Title: 3-Nitrotyrosine

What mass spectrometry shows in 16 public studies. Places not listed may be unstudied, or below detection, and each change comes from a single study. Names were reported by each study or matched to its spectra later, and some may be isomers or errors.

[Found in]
  urine (Homo sapiens): 3 studies
  L1 larva (Caenorhabditis elegans): 2 studies
  latex (Hevea brasiliensis): 1 study
  pancreas (Homo sapiens): 1 study
  blood serum (Homo sapiens): 1 study
  blood plasma (Homo sapiens): 1 study
  CAR-T cells (Homo sapiens): 1 study
  blood serum (Mus musculus with Citrobacter portucalensis): 1 study
  blood plasma (Mus musculus): 1 study
  feces (Mus musculus): 1 study
  extensor digitorum longus muscle (Mus musculus): 1 study
  soleus muscle (Mus musculus): 1 study
  flag leaf (Triticum aestivum): 1 study

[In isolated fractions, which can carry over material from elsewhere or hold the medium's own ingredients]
  reactor water, culture medium (microbial community): 1 study

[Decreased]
  urine of adult male Swiss Webster mice; conventional microbiota vs germ-free: 1.6x (n=3)